Proteome of the 1-week-old mouse stomach (1 to 279 of 8378)

Stomachs were removed from PBS-perfused C57BL/6J pups of both sexes one week after birth, emptied and rinsed, and analysed by label-free data-independent acquisition mass spectrometry. The mouse stomach has a keratinised forestomach and a glandular part, and in suckling pups its lining is adapted to curdling and digesting milk.

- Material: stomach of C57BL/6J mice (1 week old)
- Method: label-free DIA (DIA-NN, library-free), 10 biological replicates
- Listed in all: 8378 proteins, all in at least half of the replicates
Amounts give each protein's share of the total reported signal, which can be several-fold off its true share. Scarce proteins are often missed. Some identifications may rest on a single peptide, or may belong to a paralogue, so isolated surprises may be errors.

Histone H4 (H4c1): 53000 ppm; Histone H3.1 (H3c1/H3c2): 22000 ppm; Actin, cytoplasmic 1 (Actb): 16000 ppm; Histone H2B type 2-B (H2bc18): 15000 ppm; Chymosin (Cym): 14000 ppm; Tropomyosin alpha-1 chain (Tpm1): 12000 ppm; Elongation factor 1-alpha 1 (Eef1a1): 9100 ppm; Histone H1.2 (H1-2): 8000 ppm; Transgelin (Tagln): 7600 ppm; Myosin-11 (Myh11): 7400 ppm; Albumin (Alb): 7000 ppm; Peptidyl-prolyl cis-trans isomerase A (Ppia): 6700 ppm; Myosin light polypeptide 6 (Myl6): 6400 ppm; Myosin regulatory light polypeptide 9 (Myl9): 5800 ppm; Filaggrin (Flg): 5500 ppm; Histone H2A type 1-B (H2ac4/H2ac6/H2ac7/…): 5200 ppm; Vimentin (Vim): 4600 ppm; Tropomyosin beta chain (Tpm2): 4500 ppm; 14-3-3 protein epsilon (Ywhae): 4300 ppm; Glyceraldehyde-3-phosphate dehydrogenase (Gapdh): 4200 ppm; Filamin-A (Flna): 4200 ppm; Histone H1.4 (H1-4): 4200 ppm; Calponin-1 (Cnn1): 4100 ppm; Pepsin A-5 (Pga5): 3700 ppm; AHNAK nucleoprotein (desmoyokin) (Ahnak): 3700 ppm; BPI fold-containing family B member 1 (Bpifb1): 3600 ppm.
Galectin-1 (Lgals1): 3500 ppm; ATP synthase F(1) complex catalytic subunit beta, mitochondrial (Atp5f1b): 3500 ppm; ADP/ATP translocase 2 (Slc25a5): 3200 ppm; Desmin (Des): 3200 ppm; Tubulin alpha-1A chain (Tuba1a): 3100 ppm; Keratin, type II cytoskeletal 8 (Krt8): 3100 ppm; Endoplasmic reticulum chaperone BiP (Hspa5): 3000 ppm; Actin, gamma-enteric smooth muscle (Actg2): 2900 ppm; Galectin-7 (Lgals7): 2800 ppm; Fatty acid-binding protein 5 (Fabp5): 2700 ppm; Tubulin alpha-4A chain (Tuba4a): 2700 ppm; Tubulin beta-4B chain (Tubb4b): 2600 ppm; Glutathione S-transferase A4 (Gsta4): 2500 ppm; ATP synthase F(1) complex subunit alpha, mitochondrial (Atp5f1a): 2400 ppm; Creatine kinase B-type (Ckb): 2300 ppm; Profilin-1 (Pfn1): 2300 ppm; Histone H1.5 (H1-5): 2300 ppm; Keratin, type I cytoskeletal 19 (Krt19): 2200 ppm; Glutathione S-transferase omega-1 (Gsto1): 2200 ppm; Alpha-actinin-4 (Actn4): 2100 ppm; Anterior gradient protein 2 homolog (Agr2): 2100 ppm; Heat shock protein HSP 90-beta (Hsp90ab1): 2000 ppm; Endoplasmin (Hsp90b1): 2000 ppm; Calmodulin-1 (Calm1/Calm2/Calm3): 1900 ppm; Peroxiredoxin-1 (Prdx1): 1900 ppm; Destrin (Dstn): 1900 ppm.
Alpha-S2-casein-like B (Csn1s2b): 1900 ppm; Heterogeneous nuclear ribonucleoproteins A2/B1 (Hnrnpa2b1): 1800 ppm; Heat shock cognate 71 kDa protein (Hspa8): 1800 ppm; Protein disulfide-isomerase A3 (Pdia3): 1800 ppm; L-lactate dehydrogenase A chain (Ldha): 1800 ppm; Tubulin beta-5 chain (Tubb5): 1700 ppm; Protein S100-A6 (S100a6): 1700 ppm; Trefoil factor 1 (Tff1): 1700 ppm; Alpha-S2-casein-like A (Csn1s2a): 1600 ppm; Malate dehydrogenase, mitochondrial (Mdh2): 1600 ppm; Alpha-enolase (Eno1): 1600 ppm; 14-3-3 protein zeta/delta (Ywhaz): 1600 ppm; Macrophage migration inhibitory factor (Mif): 1600 ppm; Pyruvate kinase PKM (Pkm): 1500 ppm; Myosin-9 (Myh9): 1500 ppm; Transgelin-2 (Tagln2): 1500 ppm; Elongation factor 2 (Eef2): 1500 ppm; Protein disulfide-isomerase (P4hb): 1500 ppm; Thioredoxin (Txn): 1500 ppm; Calreticulin (Calr): 1400 ppm; Myosin light chain kinase, smooth muscle (Mylk): 1400 ppm; Fructose-bisphosphate aldolase A (Aldoa): 1400 ppm; Cofilin-1 (Cfl1): 1400 ppm; Heterogeneous nuclear ribonucleoprotein A3 (Hnrnpa3): 1400 ppm; Hydroxymethylglutaryl-CoA synthase, mitochondrial (Hmgcs2): 1400 ppm; Malate dehydrogenase, cytoplasmic (Mdh1): 1400 ppm.
14-3-3 protein eta (Ywhah): 1400 ppm; Chymotrypsinogen B (Ctrb1): 1400 ppm; Alpha-actinin-1 (Actn1): 1300 ppm; Keratin, type I cytoskeletal 13 (Krt13): 1300 ppm; Cornifin-A (Sprr1a): 1300 ppm; Annexin A5 (Anxa5): 1300 ppm; Ubiquitin-ribosomal protein eS31 fusion protein (Rps27a): 1300 ppm; Annexin A2 (Anxa2): 1300 ppm; Ciliary rootlet coiled-coil protein 2 (Crocc2): 1300 ppm; Heat shock protein beta-1 (Hspb1): 1200 ppm; Large ribosomal subunit protein uL11 (Rpl12): 1200 ppm; Moesin (Msn): 1200 ppm; Isocitrate dehydrogenase [NADP] cytoplasmic (Idh1): 1200 ppm; Prelamin-A/C (Lmna): 1200 ppm; Glutathione S-transferase Mu 2 (Gstm2): 1100 ppm; Keratin, type I cytoskeletal 10 (Krt10): 1100 ppm; Histone H2A.Z (H2az1/H2az2): 1100 ppm; Small ribosomal subunit protein uS4 (Rps9): 1100 ppm; Small ribosomal subunit protein uS13 (Rps18): 1100 ppm; Cytochrome c, somatic (Cycs): 1100 ppm; Keratin, type II cytoskeletal 5 (Krt5): 1100 ppm; Creatine kinase U-type, mitochondrial (Ckmt1): 1100 ppm; Histone H1.0 (H1-0): 1100 ppm; Small proline-rich protein 3 (Sprr3): 1100 ppm; Cytochrome c oxidase subunit 2 (Mtco2): 1100 ppm; ADP/ATP translocase 1 (Slc25a4): 1100 ppm.
Cysteine and glycine-rich protein 1 (Csrp1): 1100 ppm; Small ribosomal subunit protein uS8 (Rps15a): 1100 ppm; Small ribosomal subunit protein uS10 (Rps20): 1100 ppm; Small ribosomal subunit protein eS21 (Rps21): 1000 ppm; Nucleoside diphosphate kinase A (Nme1): 1000 ppm; Peptidyl-prolyl cis-trans isomerase B (Ppib): 1000 ppm; Small ribosomal subunit protein eS1 (Rps3a): 1000 ppm; Serotransferrin (Tf): 1000 ppm; Carbonic anhydrase 2 (Ca2): 1000 ppm; Eukaryotic translation initiation factor 5A-1 (Eif5a): 1000 ppm; Heterogeneous nuclear ribonucleoprotein K (Hnrnpk): 1000 ppm; Solute carrier family 25 member 3 (Slc25a3): 1000 ppm; Small ribosomal subunit protein uS9 (Rps16): 1000 ppm; Vinculin (Vcl): 990 ppm; Large ribosomal subunit protein P2 (Rplp2): 970 ppm; Large ribosomal subunit protein uL15 (Rpl27a): 960 ppm; Small ribosomal subunit protein eS25 (Rps25): 960 ppm; 60 kDa heat shock protein, mitochondrial (Hspd1): 950 ppm; Peroxiredoxin-4 (Prdx4): 950 ppm; ATP synthase F(0) complex subunit f, mitochondrial (Atp5mf): 950 ppm; Transketolase (Tkt): 940 ppm; Small ribosomal subunit protein uS3 (Rps3): 940 ppm; Annexin A6 (Anxa6): 940 ppm; Serpin H1 (Serpinh1): 940 ppm; Small ribosomal subunit protein eS7 (Rps7): 920 ppm; Collagen alpha-1(I) chain (Col1a1): 920 ppm.
Small ribosomal subunit protein uS15 (Rps13): 910 ppm; Triosephosphate isomerase (Tpi1): 910 ppm; Olfactory receptor 9G19 (Or9g19): 900 ppm; Collagen alpha-2(VI) chain (Col6a2): 900 ppm; Tubulin beta-6 chain (Tubb6): 890 ppm; Caldesmon 1 (Cald1): 890 ppm; Eukaryotic initiation factor 4A-I (Eif4a1): 880 ppm; 3-ketoacyl-CoA thiolase, mitochondrial (Acaa2): 880 ppm; ADP-ribosylation factor 2 (Arf2): 850 ppm; Large ribosomal subunit protein eL27 (Rpl27): 850 ppm; Cytochrome c oxidase subunit 6B1 (Cox6b1): 850 ppm; Cytochrome c oxidase subunit 4 isoform 1, mitochondrial (Cox4i1): 840 ppm; Uncharacterized protein C15orf39 homolog (Q3TEI4): 840 ppm; Collagen alpha-1(VI) chain (Col6a1): 830 ppm; 10 kDa heat shock protein, mitochondrial (Hspe1): 830 ppm; Heterogeneous nuclear ribonucleoprotein U (Hnrnpu): 820 ppm; Inactive pancreatic lipase-related protein 1 (Pnliprp1): 820 ppm; Small ribosomal subunit protein RACK1 (Rack1): 820 ppm; NACHT, LRR and PYD domains-containing protein 9A (Nlrp9a): 810 ppm; Cytochrome c oxidase subunit 5A, mitochondrial (Cox5a): 810 ppm; Gastrokine-2 (Gkn2): 810 ppm; Superoxide dismutase [Cu-Zn] (Sod1): 810 ppm; Prosaposin (Psap): 800 ppm; Large ribosomal subunit protein eL14 (Rpl14): 800 ppm; Cytochrome c oxidase subunit 6C (Cox6c): 800 ppm; Small ribosomal subunit protein eS4 (Rps4x): 800 ppm.
Large ribosomal subunit protein eL22 (Rpl22): 790 ppm; Collagen alpha-2(I) chain (Col1a2): 790 ppm; Cathepsin E (Ctse): 790 ppm; Large ribosomal subunit protein eL13 (Rpl13): 790 ppm; Sodium/potassium-transporting ATPase subunit alpha-1 (Atp1a1): 780 ppm; Citrate synthase, mitochondrial (Cs): 780 ppm; ADP-ribosylation factor 5 (Arf5): 770 ppm; Small ribosomal subunit protein uS2 (Rpsa): 760 ppm; Large ribosomal subunit protein uL1 (Rpl10a): 760 ppm; Colipase (Clps): 760 ppm; Large ribosomal subunit protein eL30 (Rpl30): 760 ppm; Collagen, type VI, alpha 3 (Col6a3): 750 ppm; Serine/arginine-rich splicing factor 3 (Srsf3): 750 ppm; Peroxiredoxin-2 (Prdx2): 750 ppm; Large ribosomal subunit protein eL6 (Rpl6): 750 ppm; Keratin, type II cytoskeletal 4 (Krt4): 740 ppm; Transforming protein RhoA (Rhoa): 730 ppm; Large ribosomal subunit protein uL16 (Rpl10): 730 ppm; Platelet-activating factor acetylhydrolase IB subunit alpha1 (Pafah1b3): 730 ppm; Large ribosomal subunit protein eL33 (Rpl35a): 720 ppm; High mobility group protein B1 (Hmgb1): 710 ppm; Lumican (Lum): 710 ppm; Nucleophosmin (Npm1): 700 ppm; Caveolin-1 (Cav1): 700 ppm; Small ribosomal subunit protein eS19 (Rps19): 700 ppm; Large ribosomal subunit protein eL34 (Rpl34): 690 ppm.
Transitional endoplasmic reticulum ATPase (Vcp): 690 ppm; Prostaglandin reductase 1 (Ptgr1): 690 ppm; Small ribosomal subunit protein eS28 (Rps28): 690 ppm; Core histone macro-H2A.1 (Macroh2a1): 680 ppm; Gastrokine-1 (Gkn1): 680 ppm; Ras-related C3 botulinum toxin substrate 1 (Rac1): 680 ppm; Collagen alpha-1(XIV) chain (Col14a1): 680 ppm; Rab GDP dissociation inhibitor beta (Gdi2): 680 ppm; Caveolae-associated protein 1 (Cavin1): 670 ppm; Large ribosomal subunit protein uL29 (Rpl35): 670 ppm; GTP-binding nuclear protein Ran (Ran): 670 ppm; Large ribosomal subunit protein uL24 (Rpl26): 660 ppm; Acyl-CoA-binding protein (Dbi): 660 ppm; PDZ and LIM domain protein 3 (Pdlim3): 660 ppm; Peroxiredoxin-5, mitochondrial (Prdx5): 660 ppm; Periplakin (Ppl): 660 ppm; Large ribosomal subunit protein uL5 (Rpl11): 650 ppm; Small ribosomal subunit protein uS11 (Rps14): 650 ppm; Serine/arginine-rich splicing factor 2 (Srsf2): 650 ppm; Phosphoglycerate kinase 1 (Pgk1): 640 ppm; Large ribosomal subunit protein uL4 (Rpl4): 630 ppm; Non-selective voltage-gated ion channel VDAC1 (Vdac1): 630 ppm; Isocitrate dehydrogenase [NADP], mitochondrial (Idh2): 620 ppm; Large ribosomal subunit protein uL13 (Rpl13a): 620 ppm; Clathrin heavy chain 1 (Cltc): 620 ppm; Trifunctional enzyme subunit beta, mitochondrial (Hadhb): 620 ppm.
Protein S100-A11 (S100a11): 620 ppm; Small ribosomal subunit protein uS5 (Rps2): 620 ppm; Pancreatic alpha-amylase 2a5 (Amy2a5): 620 ppm; Large ribosomal subunit protein uL30 (Rpl7): 610 ppm; Splicing factor, proline- and glutamine-rich (Sfpq): 610 ppm; Large ribosomal subunit protein uL10 (Rplp0): 610 ppm; Heterogeneous nuclear ribonucleoprotein D0 (Hnrnpd): 610 ppm; Small ribosomal subunit protein eS12 (Rps12): 610 ppm; Aldehyde dehydrogenase, mitochondrial (Aldh2): 610 ppm; Protein disulfide-isomerase A6 (Pdia6): 610 ppm; Large ribosomal subunit protein eL8 (Rpl7a): 600 ppm; Large ribosomal subunit protein eL18 (Rpl18): 600 ppm; Four and a half LIM domains protein 1 (Fhl1): 600 ppm; Heterogeneous nuclear ribonucleoprotein A/B (Hnrnpab): 590 ppm; Cytochrome c oxidase subunit 5B, mitochondrial (Cox5b): 590 ppm; Small ribosomal subunit protein eS27 (Rps27): 590 ppm; Non-selective voltage-gated ion channel VDAC2 (Vdac2): 590 ppm; Ras-related protein Rap-1b (Rap1b): 580 ppm; ATP synthase peripheral stalk subunit d, mitochondrial (Atp5pd): 580 ppm; Heterogeneous nuclear ribonucleoprotein F (Hnrnpf): 580 ppm; Heterogeneous nuclear ribonucleoprotein A1 (Hnrnpa1): 580 ppm; Small ribosomal subunit protein uS17 (Rps11): 580 ppm; Myosin regulatory light chain 12B (Myl12b): 580 ppm; Phosphoglycerate mutase 1 (Pgam1): 580 ppm; Antileukoproteinase (Slpi): 580 ppm; Glutathione S-transferase Mu 1 (Gstm1): 580 ppm.
Deubiquitinase MYSM1 (Mysm1): 570 ppm; Large ribosomal subunit protein uL2 (Rpl8): 570 ppm; Heterogeneous nuclear ribonucleoprotein M (Hnrnpm): 570 ppm; Small ribosomal subunit protein eS8 (Rps8): 570 ppm; Large ribosomal subunit protein uL3 (Rpl3): 570 ppm; Keratin, type II cytoskeletal 1 (Krt1): 570 ppm; Rho GDP-dissociation inhibitor 1 (Arhgdia): 570 ppm; Large ribosomal subunit protein eL36 (Rpl36): 570 ppm; Elongation factor 1-beta (Eef1b): 560 ppm; Tropomyosin alpha-4 chain (Tpm4): 560 ppm; ATP synthase F(1) complex subunit gamma, mitochondrial (Atp5f1c): 560 ppm; Large ribosomal subunit protein uL6 (Rpl9): 560 ppm; WD repeat-containing protein 1 (Wdr1): 560 ppm; Long-chain specific acyl-CoA dehydrogenase, mitochondrial (Acadl): 560 ppm; Gelsolin (Gsn): 550 ppm; PDZ and LIM domain protein 7 (Pdlim7): 550 ppm; ATP synthase peripheral stalk subunit OSCP, mitochondrial (Atp5po): 550 ppm; Trifunctional enzyme subunit alpha, mitochondrial (Hadha): 550 ppm; ATP synthase peripheral stalk subunit b, mitochondrial (Atp5pb): 550 ppm; ATP-dependent RNA helicase DDX3X (Ddx3x): 550 ppm; Nucleoside diphosphate kinase B (Nme2): 550 ppm; Spliceosome RNA helicase Ddx39b (Ddx39b): 550 ppm; Fatty acid-binding protein, adipocyte (Fabp4): 540 ppm; Prothymosin alpha (Ptma): 540 ppm; Deoxynucleotidyltransferase terminal-interacting protein 2 (Dnttip2): 540 ppm; Acidic leucine-rich nuclear phosphoprotein 32 family member A (Anp32a): 540 ppm.
Small ribosomal subunit protein eS6 (Rps6): 540 ppm; Poly(rC)-binding protein 1 (Pcbp1): 540 ppm; Aconitate hydratase, mitochondrial (Aco2): 530 ppm; Guanine nucleotide-binding protein G(I)/G(S)/G(T) subunit beta-2 (Gnb2): 530 ppm; Large ribosomal subunit protein uL14 (Rpl23): 530 ppm; Large ribosomal subunit protein eL15 (Rpl15): 530 ppm; Parathymosin (Ptms): 530 ppm; Large ribosomal subunit protein uL22 (Rpl17): 530 ppm; Small ribosomal subunit protein eS26 (Rps26): 520 ppm; Potassium-transporting ATPase subunit beta (Atp4b): 520 ppm; Small ribosomal subunit protein uS7 (Rps5): 520 ppm; Hydroxyacyl-coenzyme A dehydrogenase, mitochondrial (Hadh): 520 ppm; Small ribosomal subunit protein eS10 (Rps10): 520 ppm; Prostaglandin E synthase 3 (Ptges3): 520 ppm; Cell division control protein 42 homolog (Cdc42): 510 ppm; Carbonyl reductase [NADPH] 1 (Cbr1): 510 ppm; Alpha-fetoprotein (Afp): 510 ppm; Ubiquitin-conjugating enzyme E2 variant 2 (Ube2v2): 510 ppm; Retroviral-like aspartic protease 1 (Asprv1): 500 ppm.

Chymosin (Cym), the milk-clotting protease typical of the neonatal stomach, ranks among the top proteins, with pepsin A-5 also present. Smooth-muscle proteins such as Myh11, transgelin, calponin and desmin come from the muscular wall, while filaggrin and galectin-7 fit the squamous forestomach epithelium and keratins 8 and 19 the glandular epithelium. Residual milk in the lumen of a suckling pup may still contribute some proteins.